RAS protein activator like 3 (RASAL3) in Sus scrofa

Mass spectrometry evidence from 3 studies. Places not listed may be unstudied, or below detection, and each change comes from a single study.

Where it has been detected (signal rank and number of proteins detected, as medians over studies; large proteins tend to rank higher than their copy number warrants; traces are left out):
peripheral blood mononuclear cells — rank 1000 of 2800 (1 study)
jejunum — rank 1600 of 3500 (1 study)
proximal colon — rank 2000 of 3500 (1 study)
lung — rank 3200 of 6100 (1 study)